**ERG27 – 3-keto-steroid reductase ERG27 in Saccharomyces cerevisiae**

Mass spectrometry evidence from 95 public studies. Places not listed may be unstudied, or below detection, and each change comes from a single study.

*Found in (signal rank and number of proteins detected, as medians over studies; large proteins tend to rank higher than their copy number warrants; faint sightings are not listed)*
cultured cells	#860 of 3100 (78 studies, middle half 730 to 1000)
colonies	#860 of 2500 (1 study)
meiotic cells	#930 of 2600 (1 study)

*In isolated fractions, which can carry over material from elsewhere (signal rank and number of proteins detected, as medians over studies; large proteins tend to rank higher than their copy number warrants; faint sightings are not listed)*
cultured cells, ER membranes, Rtn1 immunoisolation	#77 of 1600 (1 study)
cultured cells, vacuolar membrane	#190 of 2600 (1 study)
cultured cells, ER membranes, Elo3 immunoisolation	#180 of 2100 (1 study)
cultured cells, carbonate-washed membranes	#280 of 2900 (1 study)
cultured cells, 6,000 g pellet	#380 of 4000 (1 study)
cultured cells, vacuoles	#280 of 1600 (4 studies, 250 to 320)
cultured cells, 1,000 g pellet	#440 of 3900 (1 study)
cultured cells, 3,000 g pellet	#460 of 3900 (1 study)
cultured cells, ribosomes	#330 of 1900 (1 study)
cultured cells, 12,000 g pellet	#490 of 3600 (1 study)
cultured cells, mitochondria	#570 of 2900 (4 studies, 270 to 850)
cultured cells, insoluble fraction	#620 of 3000 (2 studies, 270 to 960)
cultured cells, nucleus	#660 of 3400 (2 studies, 490 to 830)
cultured cells, 24,000 g pellet	#770 of 3400 (1 study)
cultured cells, crude membranes	#790 of 3500 (1 study)

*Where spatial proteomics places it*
endoplasmic reticulum	yeast cells

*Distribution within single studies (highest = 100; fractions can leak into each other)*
fractions of cultured cells: ER membranes, Rtn1 immunoisolation 100, carbonate-washed membranes 18, crude membranes 8, whole 4
fractions of cultured cells: 1,000 g pellet 100, 6,000 g pellet 99, 3,000 g pellet 99, 12,000 g pellet 56, down to 78,000 g pellet 3

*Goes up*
Saccharomyces cerevisiae chemostat cultures at dilution rate 0.2 per hour | nitrogen limitation (C/N 30) vs carbon limitation | 1.5× (n=2)
Saccharomyces cerevisiae chemostat cultures at dilution rate 0.2 per hour | nitrogen limitation (C/N 50) vs carbon limitation | 1.9× (n=2)
Saccharomyces cerevisiae bioethanol strain Ethanol Red grown in anaerobic glucose-limited chemostats | 12 °C vs 30 °C | 3.5× (n=3)
chromatin fraction of alpha-factor G1-arrested Saccharomyces cerevisiae cells | Zeocin vs untreated, in wild-type cells | 1.4× (n=3)

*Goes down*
clarified lysate of Saccharomyces cerevisiae BY4742 cells from log-phase culture | desiccated and rehydrated soluble fraction vs total lysate | 2.6× (n=3)
Saccharomyces cerevisiae cells | ethanol vs glucose as carbon source, wild type | 1.5× (n=4)
whole cells of Saccharomyces cerevisiae strain BY4741 | oleate vs glucose as carbon source | 1.6× (n=4)

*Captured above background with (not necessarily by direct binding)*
anti-GFP pull-downs from phosphate-starved (8 h) Saccharomyces cerevisiae cells | Atg11-3GFP pull-down vs GFP alone | quantified only in Atg11-GFP (n=4)
anti-ALFA pull-downs from Saccharomyces cerevisiae cells | ALFA-tagged Lcb1 pull-down vs untagged control pull-down | 2.1× (n=3)
anti-ALFA pull-downs from Saccharomyces cerevisiae cells | ALFA-tagged Lcb1 lacking transmembrane helix 1 pull-down vs untagged control pull-down | 3.5× (n=3)

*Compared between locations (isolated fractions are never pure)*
Saccharomyces cerevisiae cells expressing Elo3 bait grown in SCD complete medium | Elo3-isolated ER membranes vs whole cell lysate | 13× higher (n=3)
Saccharomyces cerevisiae cells expressing Rtn1 bait grown in SCD complete medium | Rtn1-isolated ER membranes vs whole cell lysate | 11× higher (n=3)